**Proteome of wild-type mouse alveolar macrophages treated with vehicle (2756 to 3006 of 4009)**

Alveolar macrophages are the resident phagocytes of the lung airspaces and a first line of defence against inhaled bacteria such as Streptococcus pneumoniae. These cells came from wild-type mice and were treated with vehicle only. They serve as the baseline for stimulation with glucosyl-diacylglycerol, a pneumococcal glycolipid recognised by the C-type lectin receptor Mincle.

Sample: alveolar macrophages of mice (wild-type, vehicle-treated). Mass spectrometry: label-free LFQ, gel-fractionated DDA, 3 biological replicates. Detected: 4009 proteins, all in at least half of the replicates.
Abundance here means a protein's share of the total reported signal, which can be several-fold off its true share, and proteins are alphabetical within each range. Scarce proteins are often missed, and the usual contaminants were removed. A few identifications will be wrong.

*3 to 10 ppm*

| gene | name |
| --- | --- |
| Acad8 | Isobutyryl-CoA dehydrogenase, mitochondrial |
| Acp6 | Lysophosphatidic acid phosphatase type 6 |
| Adarb1 | Double-stranded RNA-specific editase 1 |
| Agfg2 | Arf-GAP domain and FG repeat-containing protein 2 |
| Ahctf1 | Protein ELYS |
| Als2 | Alsin |
| Apip | Methylthioribulose-1-phosphate dehydratase |
| App | Amyloid-beta precursor protein |
| Arfrp1 | ADP-ribosylation factor-related protein 1 |
| Arhgap26 | Rho GTPase-activating protein 26 |
| Arrdc1 | Arrestin domain-containing protein 1 |
| Ate1 | Arginyl-tRNA--protein transferase 1 |
| Atg16l1 | Autophagy-related protein 16-1 |
| Atox1 | Copper transport protein ATOX1 |
| Atp2c1 | Calcium-transporting ATPase type 2C member 1 |
| Atp8a1 | Phospholipid-transporting ATPase IA |
| Aup1 | Lipid droplet-regulating VLDL assembly factor AUP1 |
| Axl | Tyrosine-protein kinase receptor UFO |
| Bloc1s5 | Biogenesis of lysosome-related organelles complex 1 subunit 5 |
| Bphl | Serine hydrolase BPHL |
| Card19 | Caspase recruitment domain-containing protein 19 |
| Cc2d1a | Coiled-coil and C2 domain-containing protein 1A |
| Ccdc12 | Coiled-coil domain-containing protein 12 |
| Ccnk | Cyclin-K |
| Ccz1 | Vacuolar fusion protein CCZ1 homolog |
| Cdh1 | Cadherin-1 |
| Cdk2/Cdk3 | Cyclin-dependent kinase 2 |
| Cdk6 | Cyclin-dependent kinase 6 |
| Cebpb | CCAAT/enhancer-binding protein beta |
| Cers2 | Ceramide synthase 2 |
| Chchd6 | MICOS complex subunit Mic25 |
| Chmp1a | Charged multivesicular body protein 1a |
| Chmp2b | Charged multivesicular body protein 2b |
| Ciao2a | Cytosolic iron-sulfur assembly component 2A |
| Ciao2b | Cytosolic iron-sulfur assembly component 2B |
| Clns1a | Methylosome subunit pICln |
| Clptm1l | Lipid scramblase CLPTM1L |
| Clpx | ATP-dependent clpX-like chaperone, mitochondrial |
| Cnp | 2',3'-cyclic-nucleotide 3'-phosphodiesterase |
| Cog5 | Conserved oligomeric Golgi complex subunit 5 |
| Cog8 | Conserved oligomeric Golgi complex subunit 8 |
| Commd8 | COMM domain-containing protein 8 |
| Cox6a1 | Cytochrome c oxidase subunit 6A1, mitochondrial |
| Cox7a2 | Cytochrome c oxidase subunit 7A2, mitochondrial |
| Cox7c | Cytochrome c oxidase subunit 7C, mitochondrial |
| Cryz | Quinone oxidoreductase |
| Csnk1a1 | Casein kinase I isoform alpha |
| Ctcf | Transcriptional repressor CTCF |
| Ctnnb1 | Catenin beta-1 |
| Ctnnbl1 | Beta-catenin-like protein 1 |
| Ctps1 | CTP synthase 1 |
| Cttn | Src substrate cortactin |
| Cul4b | Cullin-4B |
| Dap3 | Small ribosomal subunit protein mS29 |
| Dcun1d1 | DCN1-like protein 1 |
| Ddrgk1 | DDRGK domain-containing protein 1 |
| Denr | Density-regulated protein |
| Dip2a | Disco-interacting protein 2 homolog A |
| Dlg1 | Disks large homolog 1 |
| Dnajc11 | DnaJ homolog subfamily C member 11 |
| Dok2 | Docking protein 2 |
| Dpf2 | Zinc finger protein ubi-d4 |
| Dpp8 | Dipeptidyl peptidase 8 |
| Ear2 | Eosinophil cationic protein 2 |
| Eif2ak2 | Interferon-induced, double-stranded RNA-activated protein kinase |
| Eif2ak4 | eIF-2-alpha kinase GCN2 |
| Enpp1 | Ectonucleotide pyrophosphatase/phosphodiesterase family member 1 |
| Ep400 | E1A-binding protein p400 |
| Epcam | Epithelial cell adhesion molecule |
| Erbin | Erbin |
| Exosc6 | Exosome complex component MTR3 |
| Faf1 | FAS-associated factor 1 |
| Faim | Fas apoptotic inhibitory molecule 1 |
| Fam241a | Uncharacterized protein FAM241A |
| Fblim1 | Filamin-binding LIM protein 1 |
| Fbxo30 | F-box only protein 30 |
| Fbxo6 | F-box only protein 6 |
| Fdx2 | Ferredoxin-2, mitochondrial |
| Fhip2a | FHF complex subunit HOOK interacting protein 2A |
| Fmr1 | Fragile X messenger ribonucleoprotein 1 |
| Fndc3a | Fibronectin type-III domain-containing protein 3A |
| Fuca2 | Plasma alpha-L-fucosidase |
| Fxyd5 | FXYD domain-containing ion transport regulator 5 |
| Galnt6 | Polypeptide N-acetylgalactosaminyltransferase 6 |
| Gar1 | H/ACA ribonucleoprotein complex subunit 1 |
| Gcdh | Glutaryl-CoA dehydrogenase, mitochondrial |
| Get4 | Golgi to ER traffic protein 4 homolog |
| Glul | Glutamine synthetase |
| Gnl3 | Guanine nucleotide-binding protein-like 3 |
| Gnptab | N-acetylglucosamine-1-phosphotransferase subunits alpha/beta |
| Gstm5 | Glutathione S-transferase Mu 5 |
| Gstt3 | Glutathione S-transferase theta-3 |
| Gtf2b | Transcription initiation factor IIB |
| Hdhd5 | Haloacid dehalogenase-like hydrolase domain-containing 5 |
| Hspbp1 | Hsp70-binding protein 1 |
| Iba57 | Iron-sulfur cluster assembly factor IBA57, mitochondrial |
| Ier3ip1 | Immediate early response 3-interacting protein 1 |
| Ighg/Ighg2a | Ig gamma-2A chain C region, A allele |
| Immt | MICOS complex subunit Mic60 |
| Inpp1 | Inositol polyphosphate 1-phosphatase |
| Itm2b | Integral membrane protein 2B |
| Jak1 | Tyrosine-protein kinase JAK1 |
| Kif2a | Kinesin-like protein KIF2A |
| Kpna2 | Importin subunit alpha-1 |
| Lancl2 | LanC-like protein 2 |
| Larp7 | La-related protein 7 |
| Lgals8 | Galectin-8 |
| Lmf2 | Lipase maturation factor 2 |
| Lrp12 | Low-density lipoprotein receptor-related protein 12 |
| Lrrc8d | Volume-regulated anion channel subunit LRRC8D |
| Lsm5 | U6 snRNA-associated Sm-like protein LSm5 |
| Lsm6 | U6 snRNA-associated Sm-like protein LSm6 |
| Lss | Lanosterol synthase |
| Lyplal1 | Lysophospholipase-like protein 1 |
| Map4k4 | Mitogen-activated protein kinase kinase kinase kinase 4 |
| Mapkapk3 | MAP kinase-activated protein kinase 3 |
| Mcee | Methylmalonyl-CoA epimerase, mitochondrial |
| Mcfd2 | Multiple coagulation factor deficiency protein 2 homolog |
| Mecp2 | Methyl-CpG-binding protein 2 |
| Memo1 | Protein MEMO1 |
| Metap1 | Methionine aminopeptidase 1 |
| Mindy1 | Ubiquitin carboxyl-terminal hydrolase MINDY-1 |
| Mknk1 | MAP kinase-interacting serine/threonine-protein kinase 1 |
| Mlycd | Malonyl-CoA decarboxylase, mitochondrial |
| Mob3a | MOB kinase activator 3A |
| Mob4 | MOB-like protein phocein |
| Mocos | Molybdenum cofactor sulfurase |
| Mre11 | Double-strand break repair protein MRE11 |
| Mrpl1 | Large ribosomal subunit protein uL1m |
| Mrpl11 | Large ribosomal subunit protein uL11m |
| Mrpl14 | Large ribosomal subunit protein uL14m |
| Mrpl39 | Large ribosomal subunit protein mL39 |
| Mrpl43 | Large ribosomal subunit protein mL43 |
| Mrps10 | Small ribosomal subunit protein uS10m |
| Mrps17 | Small ribosomal subunit protein uS17m |
| Mrps25 | Small ribosomal subunit protein mS25 |
| Mtch1 | Mitochondrial carrier homolog 1 |
| Mtco1 | Cytochrome c oxidase subunit 1 |
| Mthfs | 5-formyltetrahydrofolate cyclo-ligase |
| Mtmr6 | Phosphatidylinositol-3,5-bisphosphate 3-phosphatase MTMR6 |
| Mtss1 | Protein MTSS 1 |
| Mtx1 | Metaxin-1 |
| Nat2 | Arylamine N-acetyltransferase 2 |
| Ndufa2 | NADH dehydrogenase [ubiquinone] 1 alpha subcomplex subunit 2 |
| Nmt2 | Glycylpeptide N-tetradecanoyltransferase 2 |
| Nolc1 | Nucleolar and coiled-body phosphoprotein 1 |
| Nr2c2ap | Nuclear receptor 2C2-associated protein |
| Nup35 | Nucleoporin NUP35 |
| Nup54 | Nuclear pore complex protein Nup54 |
| Os9 | Protein OS-9 |
| Oxsm | 3-oxoacyl-[acyl-carrier-protein] synthase, mitochondrial |
| Papola | Poly(A) polymerase alpha |
| Pdhx | Pyruvate dehydrogenase protein X component, mitochondrial |
| Pdk1 | [Pyruvate dehydrogenase (acetyl-transferring)] kinase isozyme 1, mitochondrial |
| Pdlim2 | PDZ and LIM domain protein 2 |
| Pdlim7 | PDZ and LIM domain protein 7 |
| Pdpr | Pyruvate dehydrogenase phosphatase regulatory subunit, mitochondrial |
| Pecr | Peroxisomal trans-2-enoyl-CoA reductase |
| Pex16 | Peroxisomal membrane protein PEX16 |
| Pik3r6 | Phosphoinositide 3-kinase regulatory subunit 6 |
| Pip4k2b | Phosphatidylinositol 5-phosphate 4-kinase type-2 beta |
| Pip4p2 | Type 2 phosphatidylinositol 4,5-bisphosphate 4-phosphatase |
| Pithd1 | PITH domain-containing protein 1 |
| Plaat3 | Phospholipase A and acyltransferase 3 |
| Plekha2 | Pleckstrin homology domain-containing family A member 2 |
| Plrg1 | Pleiotropic regulator 1 |
| Pnn | Pinin |
| Poglut1 | Protein O-glucosyltransferase 1 |
| Pold1 | DNA polymerase delta catalytic subunit |
| Pold2 | DNA polymerase delta subunit 2 |
| Ppp4r3a | Serine/threonine-protein phosphatase 4 regulatory subunit 3A |
| Prkar2a | cAMP-dependent protein kinase type II-alpha regulatory subunit |
| Prorsd1 | Prolyl-tRNA synthetase associated domain-containing protein 1 |
| Psen1 | Presenilin-1 |
| Ptgr2 | Prostaglandin reductase 2 |
| Ptgs1 | Prostaglandin G/H synthase 1 |
| Pum3 | Pumilio homolog 3 |
| Rad23a | UV excision repair protein RAD23 homolog A |
| Raf1 | RAF proto-oncogene serine/threonine-protein kinase |
| Rbm12 | RNA-binding protein 12 |
| Rbm22 | Pre-mRNA-splicing factor RBM22 |
| Rbm47 | RNA-binding protein 47 |
| Rhob | Rho-related GTP-binding protein RhoB |
| Rida | 2-iminobutanoate/2-iminopropanoate deaminase |
| Rit1 | GTP-binding protein Rit1 |
| Rmc1 | Regulator of MON1-CCZ1 complex |
| Rnasel | 2-5A-dependent ribonuclease |
| Rpe | Ribulose-phosphate 3-epimerase |
| RtcA | RNA 3'-terminal phosphate cyclase |
| Safb2 | Scaffold attachment factor B2 |
| Sbf2 | Myotubularin-related protein 13 |
| Sephs2 | Selenide, water dikinase 2 |
| Septin10 | Septin-10 |
| Septin6 | Septin-6 |
| Set | Protein SET |
| Sh3glb2 | Endophilin-B2 |
| Slc12a6 | Solute carrier family 12 member 6 |
| Slc1a5 | Neutral amino acid transporter B(0) |
| Slc2a6 | Solute carrier family 2, facilitated glucose transporter member 6 |
| Slc35b2 | Adenosine 3'-phospho 5'-phosphosulfate transporter 1 |
| Slc39a11 | Zinc transporter ZIP11 |
| Slc39a7 | Zinc transporter SLC39A7 |
| Smap | Small acidic protein |
| Smarcd2 | SWI/SNF-related matrix-associated actin-dependent regulator of chromatin subfamily D member 2 |
| Snf8 | Vacuolar-sorting protein SNF8 |
| Sntb2 | Beta-2-syntrophin |
| Snx7 | Sorting nexin-7 |
| Sptbn1 | Spectrin beta chain, non-erythrocytic 1 |
| Sqstm1 | Sequestosome-1 |
| Srpk1 | SRSF protein kinase 1 |
| Srrm1 | Serine/arginine repetitive matrix protein 1 |
| Srsf9 | Serine/arginine-rich splicing factor 9 |
| Stag2 | Cohesin subunit SA-2 |
| Stam2 | Signal transducing adapter molecule 2 |
| Stk11ip | Serine/threonine-protein kinase 11-interacting protein |
| Stk17b | Serine/threonine-protein kinase 17B |
| Strip1 | Striatin-interacting protein 1 |
| Sun2 | SUN domain-containing protein 2 |
| Tapt1 | Transmembrane anterior posterior transformation protein 1 |
| Tax1bp1 | Tax1-binding protein 1 homolog |
| Tbc1d17 | TBC1 domain family member 17 |
| Tcof1 | Treacle protein |
| Tes | Testin |
| Tgfbrap1 | Transforming growth factor-beta receptor-associated protein 1 |
| Thoc6 | THO complex subunit 6 homolog |
| Thyn1 | Thymocyte nuclear protein 1 |
| Timm22 | Mitochondrial import inner membrane translocase subunit Tim22 |
| Tlr13 | Toll-like receptor 13 |
| Tmem106a | Transmembrane protein 106A |
| Tmem205 | Transmembrane protein 205 |
| Tmem230 | Transmembrane protein 230 |
| Tor4a | Torsin-4A |
| Tsr1 | Pre-rRNA-processing protein TSR1 homolog |
| Ttc23l | Tetratricopeptide repeat protein 23-like |
| Tubb2a | Tubulin beta-2A chain |
| Tubg1/Tubg2 | Tubulin gamma-1 chain |
| Tubgcp2 | Gamma-tubulin complex component 2 |
| Txlna | Alpha-taxilin |
| Ube2z | Ubiquitin-conjugating enzyme E2 Z |
| Ufl1 | E3 UFM1-protein ligase 1 |
| Ufsp2 | Ufm1-specific protease 2 |
| Uprt | Uracil phosphoribosyltransferase homolog |
| Uqcrh | Cytochrome b-c1 complex subunit 6, mitochondrial |
| Use1 | Vesicle transport protein USE1 |
| Virma | Protein virilizer homolog |
| Wdr44 | WD repeat-containing protein 44 |
| Xab2 | Pre-mRNA-splicing factor SYF1 |
| Ythdf3 | YTH domain-containing family protein 3 |
| Zc3hav1 | Zinc finger CCCH-type antiviral protein 1 |
| Zeb2 | Zinc finger E-box-binding homeobox 2 |
| Zfr | Zinc finger RNA-binding protein |